== Plasmodium falciparum PF3D7_1118200 (Heat shock protein 90, putative) [Q8III6] ==

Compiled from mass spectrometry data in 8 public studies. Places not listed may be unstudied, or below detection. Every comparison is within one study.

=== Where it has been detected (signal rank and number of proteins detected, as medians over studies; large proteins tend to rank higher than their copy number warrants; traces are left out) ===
• asexual blood stage (Plasmodium falciparum with Homo sapiens): rank 95 of 5900 (1 study)
• cultured cells: rank 190 of 3500 (3 studies, 120 to 780)
• gametocytes: rank 380 of 4300 (1 study)
• cultured cells (Plasmodium falciparum with Homo sapiens): rank 420 of 2500 (1 study)
• stage V gametocytes: rank 690 of 2300 (1 study)

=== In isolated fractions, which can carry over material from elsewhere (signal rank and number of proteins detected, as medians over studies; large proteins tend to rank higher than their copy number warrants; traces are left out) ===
• gametocytes, 35-45% sucrose fraction: rank 320 of 1700 (1 study)
• gametocytes, 45-60% sucrose fraction: rank 480 of 1700 (1 study)

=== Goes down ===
• GID2 knockout vs wild type, in Plasmodium falciparum parasites in cultured human red blood cells, whole cell lysate: 1.5x (n=5)

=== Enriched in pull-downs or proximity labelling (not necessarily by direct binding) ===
• probe 1590 pull-down vs DMSO control, in probe pull-downs from saponin-freed Plasmodium falciparum 3D7 blood-stage parasites: 5.3x (n=3)